Guanine nucleotide-binding protein-like 1 (GNL1) in Equus caballus [ENSECAP00000022884]

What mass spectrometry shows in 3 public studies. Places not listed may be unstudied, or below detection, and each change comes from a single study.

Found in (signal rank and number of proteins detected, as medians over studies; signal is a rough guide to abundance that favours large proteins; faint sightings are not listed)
• articular cartilage | no. 990 of 3000 (1 study)
• superficial digital flexor tendon | no. 1700 of 4600 (1 study)
• common digital extensor tendon | no. 1800 of 3800 (1 study)
• deep digital flexor tendon | no. 2000 of 3900 (1 study)
• right atrium | no. 2900 of 4800 (1 study)
• right ventricle | no. 3000 of 4600 (1 study)
• left atrium | no. 3000 of 4500 (1 study)
• left ventricle | no. 3100 of 4500 (1 study)